## ABC transporter domain-containing protein (CHLRE_06g273750v5) in Chlamydomonas reinhardtii

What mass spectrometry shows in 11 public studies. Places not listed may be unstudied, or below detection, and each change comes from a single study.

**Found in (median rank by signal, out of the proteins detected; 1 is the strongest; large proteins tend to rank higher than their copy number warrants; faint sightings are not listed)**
  cultured cells  #1200 of 2600 (9 studies, middle half 990 to 1200)

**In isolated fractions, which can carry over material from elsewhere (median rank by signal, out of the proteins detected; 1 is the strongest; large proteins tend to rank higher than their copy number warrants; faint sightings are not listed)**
  thylakoids, BN-PAGE gel region  #92 of 820 (1 study)

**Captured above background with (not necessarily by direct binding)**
  anti-HA pull-downs of plastid ribosomes (uL5c-HA) from Chlamydomonas reinhardtii CC-1690 cells vs anti-HA pull-downs from Chlamydomonas reinhardtii CC-1690 cells without HA-tagged protein | uL5c-HA pull-down vs untagged control, both at 25 °C | quantified only in L5-HA 25C (n=3)
  anti-HA pull-downs of plastid ribosomes (uL5c-HA) from Chlamydomonas reinhardtii CC-1690 cells vs anti-HA pull-downs from Chlamydomonas reinhardtii CC-1690 cells without HA-tagged protein | uL5c-HA pull-down vs untagged control, both after 180 min at 40 °C | quantified only in L5-HA 180 min heat (n=3)